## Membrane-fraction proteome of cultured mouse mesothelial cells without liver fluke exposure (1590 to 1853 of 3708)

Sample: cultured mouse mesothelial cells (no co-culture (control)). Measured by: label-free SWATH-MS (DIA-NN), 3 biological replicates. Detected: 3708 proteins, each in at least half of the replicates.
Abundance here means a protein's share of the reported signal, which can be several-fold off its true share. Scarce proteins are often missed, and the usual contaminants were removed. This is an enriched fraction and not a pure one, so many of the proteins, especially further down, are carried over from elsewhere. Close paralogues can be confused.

Aldehyde dehydrogenase family 16 member A1 (Aldh16a1) [Q571I9]: 67 ppm; U4/U6.U5 small nuclear ribonucleoprotein 27 kDa protein (Snrnp27) [Q8K194]: 67 ppm; PTB domain-containing engulfment adapter protein 1 (Gulp1) [Q8K2A1]: 67 ppm; Zinc finger RNA-binding protein (Zfr) [O88532]: 67 ppm; Prostaglandin E synthase 2 (Ptges2) [Q8BWM0]: 67 ppm; transcript=maker-scaffold10x_604_pilon-snap-gene-0.81-mRNA-1 [maker-scaffold10x_604_pilon-snap-gene-0.]: 67 ppm; Alanine--tRNA ligase, cytoplasmic (Aars1) [Q8BGQ7]: 67 ppm; Ras-related protein Rab-33B (Rab33b) [O35963]: 67 ppm; Kinesin-1 heavy chain (Kif5b) [Q61768]: 66 ppm; Ribose-phosphate pyrophosphokinase 1 (Prps1) [Q9D7G0]: 66 ppm; m-AAA protease-interacting protein 1, mitochondrial (Maip1) [Q8BHE8]: 66 ppm; GPI-anchor transamidase component PIGT (Pigt) [Q8BXQ2]: 66 ppm; 2-iminobutanoate/2-iminopropanoate deaminase (Rida) [P52760]: 66 ppm; Telomere-associated protein RIF1 (Rif1) [Q6PR54]: 66 ppm; Ras-related GTP-binding protein C (Rragc) [Q99K70]: 66 ppm; Talin-1 (Tln1) [P26039]: 66 ppm; Zinc finger CCCH domain-containing protein 14 (Zc3h14) [Q8BJ05]: 66 ppm; Cytochrome c oxidase subunit 6B1 (Cox6b1) [P56391]: 66 ppm; Integrin-linked kinase-associated serine/threonine phosphatase 2C (Ilkap) [Q8R0F6]: 66 ppm; Programmed cell death protein 10 (Pdcd10) [Q8VE70]: 66 ppm; Symplekin (Sympk) [Q80X82]: 66 ppm; Replication protein A 70 kDa DNA-binding subunit (Rpa1) [Q8VEE4]: 66 ppm; FMR1-interacting protein NUFIP2 (Nufip2) [Q5F2E7]: 66 ppm; Eukaryotic peptide chain release factor GTP-binding subunit ERF3A (Gspt1) [Q8R050]: 65 ppm; Transportin-1 (Tnpo1) [Q8BFY9]: 65 ppm; Cytochrome c oxidase subunit 7A2, mitochondrial (Cox7a2) [P48771]: 65 ppm; Large ribosomal subunit protein uL30-like 1 (Rpl7l1) [Q9D8M4]: 65 ppm.
Leukosialin (Spn) [P15702]: 65 ppm; Prolyl 4-hydroxylase subunit alpha-2 (P4ha2) [Q60716]: 65 ppm; Phosphatidylserine decarboxylase proenzyme, mitochondrial (Pisd) [Q8BSF4]: 65 ppm; GTPase HRas (Hras) [Q61411]: 65 ppm, detected in 2 of 3; 5-cytosine rRNA methyltransferase NSUN4 (Nsun4) [Q9CZ57]: 65 ppm; RNA-binding protein 5 (Rbm5) [Q91YE7]: 65 ppm; GTP-binding protein 10 (Gtpbp10) [Q8K013]: 65 ppm; Four and a half LIM domains protein 2 (Fhl2) [O70433]: 65 ppm; Translocator protein (Tspo) [P50637]: 65 ppm; Glypican-6 (Gpc6) [Q9R087]: 65 ppm; Serine palmitoyltransferase 2 (Sptlc2) [P97363]: 64 ppm; SWI/SNF-related matrix-associated actin-dependent regulator of chromatin subfamily E member 1 (Smarce1) [O54941]: 64 ppm; Proteasome subunit alpha type-5 (Psma5) [Q9Z2U1]: 64 ppm; Presenilin-associated rhomboid-like protein, mitochondrial (Parl) [Q5XJY4]: 64 ppm; Ras-related protein R-Ras2 (Rras2) [P62071]: 64 ppm; Exosome complex component RRP46 (Exosc5) [Q9CRA8]: 64 ppm; Ras-related protein Rab-24 (Rab24) [P35290]: 64 ppm; Endoplasmic reticulum protein SC65 (P3h4) [Q8K2B0]: 64 ppm; ATP-binding cassette sub-family B member 6 (Abcb6) [Q9DC29]: 64 ppm; Dynactin subunit 3 (Dctn3) [Q9Z0Y1]: 64 ppm; Monocarboxylate transporter 1 (Slc16a1) [P53986]: 64 ppm; Echinoderm microtubule-associated protein-like 2 (Eml2) [Q7TNG5]: 64 ppm; Obg-like ATPase 1 (Ola1) [Q9CZ30]: 64 ppm; MKI67 FHA domain-interacting nucleolar phosphoprotein (Nifk) [Q91VE6]: 63 ppm; V-type proton ATPase subunit D (Atp6v1d) [P57746]: 63 ppm; General vesicular transport factor p115 (Uso1) [Q9Z1Z0]: 63 ppm; Sialidase-1 (Neu1) [O35657]: 63 ppm.
Huntingtin-interacting protein 1 (Hip1) [Q8VD75]: 63 ppm; Hepatoma-derived growth factor (Hdgf) [P51859]: 63 ppm; Ras-related protein Rab-9A (Rab9a) [Q9R0M6]: 63 ppm; Heme A synthase COX15 (Cox15) [Q8BJ03]: 63 ppm; 1-acylglycerol-3-phosphate O-acyltransferase ABHD5 (Abhd5) [Q9DBL9]: 63 ppm; Ubiquinol-cytochrome c reductase complex assembly factor 1 (Uqcc1) [Q9CWU6]: 63 ppm; Hexokinase-2 (Hk2) [O08528]: 63 ppm; Patatin-like phospholipase domain-containing protein 6 (Pnpla6) [Q3TRM4]: 63 ppm; Vacuolar protein sorting-associated protein 26B (Vps26b) [Q8C0E2]: 63 ppm; Ribosome biogenesis protein BOP1 (Bop1) [P97452]: 63 ppm; Mannosyl-oligosaccharide 1,2-alpha-mannosidase IB (Man1a2) [P39098]: 63 ppm; FAST kinase domain-containing protein 4 (Tbrg4) [Q91YM4]: 63 ppm; Ubiquitin-like modifier-activating enzyme 1 (Uba1) [Q02053]: 63 ppm; Methionyl-tRNA formyltransferase, mitochondrial (Mtfmt) [Q9D799]: 63 ppm; Torsin-1A (Tor1a) [Q9ER39]: 63 ppm; Septin-8 (Septin8) [Q8CHH9]: 62 ppm; Cold shock domain-containing protein E1 (Csde1) [Q91W50]: 62 ppm; Probable proline--tRNA ligase, mitochondrial (Pars2) [Q8CFI5]: 62 ppm; DNA topoisomerase 1 (Top1) [Q04750]: 62 ppm; V-type proton ATPase subunit C 1 (Atp6v1c1) [Q9Z1G3]: 62 ppm; Polyglutamine-binding protein 1 (Pqbp1) [Q91VJ5]: 62 ppm; RUS family member 1 (Rusf1) [Q91W34]: 62 ppm; Actin-related protein 2/3 complex subunit 5-like protein (Arpc5l) [Q9D898]: 62 ppm; Sorting nexin-4 (Snx4) [Q91YJ2]: 62 ppm; Ribosomal L1 domain-containing protein 1 (Rsl1d1) [Q8BVY0]: 62 ppm; Valine--tRNA ligase, mitochondrial (Vars2) [Q3U2A8]: 62 ppm; Sorting nexin-16 (Snx16) [Q8C080]: 62 ppm.
Protoporphyrinogen oxidase (Ppox) [P51175]: 62 ppm; 1-acyl-sn-glycerol-3-phosphate acyltransferase delta (Agpat4) [Q8K4X7]: 62 ppm; Chromatin assembly factor 1 subunit B (Chaf1b) [Q9D0N7]: 62 ppm; V-type proton ATPase subunit a (Tcirg1) [F6XRE6]: 62 ppm; Isopentenyl-diphosphate Delta-isomerase 1 (Idi1) [P58044]: 62 ppm; Nascent polypeptide-associated complex subunit alpha, muscle-specific form (Naca) [P70670]: 62 ppm; Mitochondrial import inner membrane translocase subunit Tim17-B (Timm17b) [Q9Z0V7]: 62 ppm; Secretory carrier-associated membrane protein 5 (Scamp5) [Q9JKD3]: 62 ppm; Histone-lysine N-methyltransferase EHMT1 (Ehmt1) [Q5DW34]: 62 ppm; Splicing factor 3B subunit 4 (Sf3b4) [Q8QZY9]: 62 ppm; Prefoldin subunit 6 (Pfdn6) [Q03958]: 62 ppm; Structural maintenance of chromosomes protein 2 (Smc2) [Q8CG48]: 61 ppm; Protein CutA (Cuta) [Q9CQ89]: 61 ppm; Clusterin (Clu) [Q06890]: 61 ppm; Nuclear envelope integral membrane protein 1 (Nemp1) [Q6ZQE4]: 61 ppm; Pre-mRNA-splicing factor SPF27 (Bcas2) [Q9D287]: 61 ppm; Tight junction protein 1 (Tjp1) [P39447]: 61 ppm; Disks large homolog 1 (Dlg1) [Q811D0]: 61 ppm; 26S proteasome non-ATPase regulatory subunit 8 (Psmd8) [Q9CX56]: 61 ppm; LIM and SH3 domain protein 1 (Lasp1) [Q61792]: 61 ppm; Erbin (Erbin) [Q80TH2]: 61 ppm; Translation initiation factor IF-2, mitochondrial (Mtif2) [Q91YJ5]: 61 ppm; Large proline-rich protein BAG6 (Bag6) [Q9Z1R2]: 61 ppm; Tripeptidyl-peptidase 2 (Tpp2) [Q64514]: 61 ppm; Glia maturation factor beta (Gmfb) [Q9CQI3]: 61 ppm; Nucleobindin-1 (Nucb1) [Q02819]: 61 ppm; Eukaryotic translation initiation factor 5 (Eif5) [P59325]: 61 ppm.
Peptidyl-prolyl cis-trans isomerase FKBP7 (Fkbp7) [O54998]: 60 ppm; Torsin-3A (Tor3a) [Q9ER38]: 60 ppm; transcript=maker-scaffold10x_303_pilon-snap-gene-0.33-mRNA-1 [maker-scaffold10x_303_pilon-snap-gene-0.]: 60 ppm; Mitochondrial import receptor subunit TOM34 (Tomm34) [Q9CYG7]: 60 ppm; N-alpha-acetyltransferase 10 (Naa10) [Q9QY36]: 60 ppm; Adenosylhomocysteinase (Ahcy) [P50247]: 60 ppm; Long-chain-fatty-acid--CoA ligase 1 (Acsl1) [P41216]: 60 ppm; Proteasome subunit beta type-5 (Psmb5) [O55234]: 60 ppm; Lysophospholipid acyltransferase LPCAT4 (Lpcat4) [Q6NVG1]: 60 ppm; Ubiquitin-fold modifier 1 (Ufm1) [P61961]: 60 ppm; ATP-binding cassette sub-family F member 1 (Abcf1) [Q6P542]: 60 ppm; ATP-binding cassette sub-family F member 2 (Abcf2) [Q99LE6]: 60 ppm; ER membrane protein complex subunit 4 (Emc4) [Q9CZX9]: 60 ppm; Lysocardiolipin acyltransferase 1 (Lclat1) [Q3UN02]: 60 ppm; ER membrane protein complex subunit 10 (Emc10) [Q3TAS6]: 59 ppm; WD repeat-containing protein 3 (Wdr3) [Q8BHB4]: 59 ppm; RNA polymerase-associated protein CTR9 homolog (Ctr9) [Q62018]: 59 ppm; PALM2-AKAP2 fusion protein (Pakap) [O54931]: 59 ppm; Clathrin interactor 1 (Clint1) [Q99KN9]: 59 ppm; Diablo IAP-binding mitochondrial protein (Diablo) [Q9JIQ3]: 59 ppm; Small ribosomal subunit protein mS35 (Mrps35) [Q8BJZ4]: 59 ppm; Peripheral plasma membrane protein CASK (Cask) [O70589]: 59 ppm; Ephrin type-A receptor 2 (Epha2) [Q03145]: 59 ppm; Pleiotropic regulator 1 (Plrg1) [Q922V4]: 59 ppm; Structural maintenance of chromosomes protein 1A (Smc1a) [Q9CU62]: 59 ppm; NF-kappa-B-repressing factor (Nkrf) [Q8BY02]: 59 ppm; Mitochondrial inner membrane m-AAA protease component AFG3L1 (Afg3l1) [Q920A7]: 59 ppm.
Transmembrane 9 superfamily member 1 (Tm9sf1) [Q9DBU0]: 59 ppm; Large ribosomal subunit protein bL34m (Mrpl34) [Q99N91]: 58 ppm; [Pyruvate dehydrogenase (acetyl-transferring)] kinase isozyme 1, mitochondrial (Pdk1) [Q8BFP9]: 58 ppm; Nidogen-1 (Nid1) [P10493]: 58 ppm; Prolyl 3-hydroxylase 2 (P3h2) [Q8CG71]: 58 ppm; Transcription elongation regulator 1 (Tcerg1) [Q8CGF7]: 58 ppm; Zinc transporter 7 (Slc30a7) [Q9JKN1]: 58 ppm; Nucleoside diphosphate kinase 3 (Nme3) [Q9WV85]: 58 ppm; Small COPII coat GTPase SAR1A (Sar1a) [P36536]: 58 ppm; Protein KRI1 homolog (Kri1) [Q8VDQ9]: 58 ppm; Hypoxanthine-guanine phosphoribosyltransferase (Hprt1) [P00493]: 58 ppm; Programmed cell death protein 6 (Pdcd6) [P12815]: 58 ppm; Transaldolase (Taldo1) [Q93092]: 58 ppm; Calcyclin-binding protein (Cacybp) [Q9CXW3]: 58 ppm; Cysteine and glycine-rich protein 2 (Csrp2) [P97314]: 58 ppm; Branched-chain alpha-ketoacid dehydrogenase kinase (Bckdk) [O55028]: 58 ppm; Sphingomyelin phosphodiesterase (Smpd1) [Q04519]: 58 ppm; NADH dehydrogenase [ubiquinone] 1 beta subcomplex subunit 3 (Ndufb3) [Q9CQZ6]: 58 ppm; 26S proteasome non-ATPase regulatory subunit 7 (Psmd7) [P26516]: 58 ppm; Annexin A5 (Anxa5) [P48036]: 58 ppm; FACT complex subunit SPT16 (Supt16h) [Q920B9]: 58 ppm; LIM domain only 7 (Lmo7) [E9PYF4]: 58 ppm; CDK5 regulatory subunit-associated protein 3 (Cdk5rap3) [Q99LM2]: 58 ppm; ATP-dependent 6-phosphofructokinase, muscle type (Pfkm) [P47857]: 58 ppm; Thioredoxin reductase 2, mitochondrial (Txnrd2) [Q9JLT4]: 58 ppm; DNA (cytosine-5)-methyltransferase 1 (Dnmt1) [P13864]: 58 ppm; FACT complex subunit SSRP1 (Ssrp1) [Q08943]: 57 ppm.
V-type proton ATPase subunit H (Atp6v1h) [Q8BVE3]: 57 ppm; Sorcin (Sri) [Q6P069]: 57 ppm; Protein Red (Ik) [Q9Z1M8]: 57 ppm; Cysteine and glycine-rich protein 1 (Csrp1) [P97315]: 57 ppm; Striatin-interacting protein 1 (Strip1) [Q8C079]: 57 ppm; RNA-binding protein 15 (Rbm15) [Q0VBL3]: 57 ppm; HCLS1-associated protein X-1 (Hax1) [O35387]: 57 ppm; Ubiquilin-2 (Ubqln2) [Q9QZM0]: 57 ppm; UPF0696 protein C11orf68 homolog (Bles03) [Q8VD62]: 57 ppm; Proteasome subunit alpha type-2 (Psma2) [P49722]: 57 ppm; SWI/SNF-related matrix-associated actin-dependent regulator of chromatin subfamily A member 1 (Smarca1/Smarca5) [Q6PGB8]: 57 ppm; Paraspeckle component 1 (Pspc1) [Q8R326]: 57 ppm; All trans-polyprenyl-diphosphate synthase PDSS2 (Pdss2) [Q33DR3]: 57 ppm; NEDD8-conjugating enzyme Ubc12 (Ube2m) [P61082]: 56 ppm; Protein SCO1 homolog, mitochondrial (Sco1) [Q5SUC9]: 56 ppm; DnaJ heat shock protein family (Hsp40) member C13 (Dnajc13) [G3X922]: 56 ppm; Jupiter microtubule associated homolog 2 (Jpt2) [Q6PGH2]: 56 ppm; Microtubule-associated protein 1B (Map1b) [P14873]: 56 ppm; Heparan sulfate 2-O-sulfotransferase 1 (Hs2st1) [Q8R3H7]: 56 ppm; Oxysterol-binding protein-related protein 8 (Osbpl8) [B9EJ86]: 56 ppm; Myosin light chain 1/3, skeletal muscle isoform (Myl1/Myl3) [P05977]: 56 ppm; Pseudouridylate synthase RPUSD4, mitochondrial (Rpusd4) [Q9CWX4]: 56 ppm; Protein transport protein Sec23B (Sec23b) [Q9D662]: 56 ppm; Protein ZNRD2 (Znrd2) [P56873]: 55 ppm; Twisted gastrulation protein homolog 1 (Twsg1) [Q9EP52]: 55 ppm; Dedicator of cytokinesis protein 7 (Dock7) [Q8R1A4]: 55 ppm; Large ribosomal subunit protein uL16m (Mrpl16) [Q99N93]: 55 ppm.
Ras-related protein Rap-2c (Rap2c) [Q8BU31]: 55 ppm; Proton-transporting V-type ATPase complex assembly regulator TMEM9 (Tmem9) [Q9CR23]: 55 ppm; 2-hydroxyacyl-CoA lyase 1 (Hacl1) [Q9QXE0]: 55 ppm; 14-3-3 protein theta (Ywhaq) [P68254]: 55 ppm; Erlin-1 (Erlin1) [Q91X78]: 55 ppm; Peroxisomal acyl-coenzyme A oxidase 1 (Acox1) [Q9R0H0]: 55 ppm; Protein-L-isoaspartate(D-aspartate) O-methyltransferase (Pcmt1) [P23506]: 55 ppm; U3 small nucleolar RNA-associated protein 4 homolog (Utp4) [Q8R2N2]: 55 ppm; Protein mono-ADP-ribosyltransferase PARP12 (Parp12) [Q8BZ20]: 55 ppm; Ras-related protein Rab-12 (Rab12) [P35283]: 55 ppm; sphingolipid 4-desaturase (Degs1l) [Q3TS87]: 55 ppm; Collagen alpha-2(V) chain (Col5a2) [Q3U962]: 55 ppm; Eukaryotic translation initiation factor 3 subunit K (Eif3k) [Q9DBZ5]: 55 ppm; Desmoplakin (Dsp) [E9Q557]: 55 ppm; Signal recognition particle subunit SRP72 (Srp72) [F8VQC1]: 55 ppm; Integral membrane protein 2C (Itm2c) [Q91VK4]: 55 ppm; Dystroglycan 1 (Dag1) [Q62165]: 55 ppm; U3 small nucleolar RNA-associated protein 15 homolog (Utp15) [Q8C7V3]: 55 ppm; Pumilio homolog 1 (Pum1) [Q80U78]: 54 ppm; Vacuolar protein sorting-associated protein VTA1 homolog (Vta1) [Q9CR26]: 54 ppm; Stromal cell-derived factor 2-like protein 1 (Sdf2l1) [Q9ESP1]: 54 ppm; Alpha-galactosidase A (Gla) [P51569]: 54 ppm; Destrin (Dstn) [Q9R0P5]: 54 ppm; OCIA domain-containing protein 2 (Ociad2) [Q9D8W7]: 54 ppm; Small ribosomal subunit protein mS40 (Mrps18b) [Q99N84]: 54 ppm; Pogo transposable element with ZNF domain (Pogz) [Q8BZH4]: 54 ppm; ER membrane protein complex subunit 5 (Mmgt1) [Q8K273]: 54 ppm.
26S proteasome regulatory subunit 10B (Psmc6) [P62334]: 54 ppm; IQ motif containing GTPase activating protein 3 (Iqgap3) [F8VQ29]: 54 ppm; DBIRD complex subunit ZNF326 (Znf326) [O88291]: 54 ppm; Cytosolic acyl coenzyme A thioester hydrolase (Acot7) [Q91V12]: 54 ppm; Procollagen-lysine,2-oxoglutarate 5-dioxygenase 2 (Plod2) [Q9R0B9]: 54 ppm; Mitotic spindle assembly checkpoint protein MAD2A (Mad2l1) [Q9Z1B5]: 54 ppm; Phosphoribosylformylglycinamidine synthase (Pfas) [Q5SUR0]: 54 ppm; Thioredoxin-like protein 1 (Txnl1) [Q8CDN6]: 54 ppm; DCN1-like protein 5 (Dcun1d5) [Q9CXV9]: 54 ppm; Ubiquitin carboxyl-terminal hydrolase 39 (Usp39) [Q3TIX9]: 54 ppm; Protein MAK16 homolog (Mak16) [Q8BGS0]: 54 ppm; Major vault protein (Mvp) [Q9EQK5]: 54 ppm; Sorting nexin-1 (Snx1) [Q9WV80]: 54 ppm; Iron-sulfur cluster co-chaperone protein HscB (Hscb) [Q8K3A0]: 54 ppm; 28S rRNA (cytosine-C(5))-methyltransferase (Nsun5) [Q8K4F6]: 54 ppm; Protein phosphatase 1 regulatory subunit 12A (Ppp1r12a) [Q9DBR7]: 54 ppm; Antigen peptide transporter 1 (Tap1) [P21958]: 54 ppm; Inositol 1,4,5-trisphosphate-gated calcium channel ITPR3 (Itpr3) [P70227]: 53 ppm; Lysine-specific demethylase 2A (Kdm2a) [P59997]: 53 ppm; Calponin-2 (Cnn2) [Q08093]: 53 ppm; Bcl-2-like protein 13 (Bcl2l13) [P59017]: 53 ppm; Bombesin receptor-activated protein C6orf89 homolog (Q99KU6): 53 ppm; WW domain-containing oxidoreductase (Wwox) [Q91WL8]: 53 ppm; transcript=maker-scaffold10x_1366_pilon-snap-gene-0.37-mRNA-1 [maker-scaffold10x_1366_pilon-snap-gene-0]: 53 ppm; UDP-glucose 6-dehydrogenase (Ugdh) [O70475]: 53 ppm; Sulfiredoxin-1 (Srxn1) [Q9D975]: 53 ppm; Zinc finger CCHC domain-containing protein 3 (Zcchc3) [Q8BPK2]: 53 ppm.
Integrator complex subunit 13 (IntS13) [Q8QZV7]: 53 ppm; Aspartate aminotransferase, cytoplasmic (Got1) [P05201]: 53 ppm; FUN14 domain-containing protein 2 (Fundc2) [Q9D6K8]: 53 ppm; Tubulin-specific chaperone A (Tbca) [P48428]: 53 ppm; Programmed cell death 6-interacting protein (Pdcd6ip) [Q9WU78]: 53 ppm; WD repeat domain phosphoinositide-interacting protein 2 (Wipi2) [Q80W47]: 53 ppm; Coatomer subunit gamma-1 (Copg1) [Q9QZE5]: 53 ppm; Vesicle transport through interaction with t-SNAREs homolog 1A (Vti1a) [O89116]: 53 ppm; RNA cytidine acetyltransferase (Nat10) [Q8K224]: 53 ppm; Cleavage stimulation factor subunit 3 (Cstf3) [Q99LI7]: 53 ppm; 5'-AMP-activated protein kinase catalytic subunit alpha-1 (Prkaa1) [Q5EG47]: 53 ppm; Transcriptional regulator protein Pur-beta (Purb) [O35295]: 52 ppm; Phosphatidylinositol 5-phosphate 4-kinase type-2 gamma (Pip4k2c) [Q91XU3]: 52 ppm; Arginine/serine-rich coiled-coil protein 2 (Rsrc2) [A2RTL5]: 52 ppm; Alpha-parvin (Parva) [Q9EPC1]: 52 ppm; COP9 signalosome complex subunit 1 (Gps1) [Q99LD4]: 52 ppm; Ubiquitin carboxyl-terminal hydrolase isozyme L5 (Uchl5) [Q9WUP7]: 52 ppm; RNA-binding protein 42 (Rbm42) [Q91V81]: 52 ppm; Alpha-ketoglutarate-dependent dioxygenase alkB homolog 7, mitochondrial (Alkbh7) [Q9D6Z0]: 52 ppm; Tensin-1 (Tns1) [E9Q0S6]: 52 ppm; Ubiquitin carboxyl-terminal hydrolase 10 (Usp10) [P52479]: 52 ppm.